**Ift140 (Intraflagellar transport protein 140 homolog) in Rattus norvegicus**

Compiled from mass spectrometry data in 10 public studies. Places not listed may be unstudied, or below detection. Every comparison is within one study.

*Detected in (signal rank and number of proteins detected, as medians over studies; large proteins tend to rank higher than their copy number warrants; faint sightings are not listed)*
• spermatocytes	#860 of 4300 (1 study)
• spermatids	#860 of 4200 (1 study)
• testis	#1500 of 4400 (2 studies, 1400 to 1600)
• neurointermediate lobe of pituitary	#2100 of 7400 (2 studies, 1500 to 2800)
• frontal cortex	#3000 of 6700 (1 study)
• Sertoli cells	#2400 of 4400 (1 study)
• hippocampus	#3800 of 7300 (2 studies, 3600 to 4000)
• heart primordium	#4500 of 7200 (1 study)
• INS-1E cells	#5500 of 10000 (1 study)
• primitive heart tube	#5000 of 7100 (1 study)

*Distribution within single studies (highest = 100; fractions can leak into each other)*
• testis 100, lung 27, kidney 12

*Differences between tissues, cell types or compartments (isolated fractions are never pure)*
• Rattus norvegicus; testis vs kidney: 7x higher (n=4)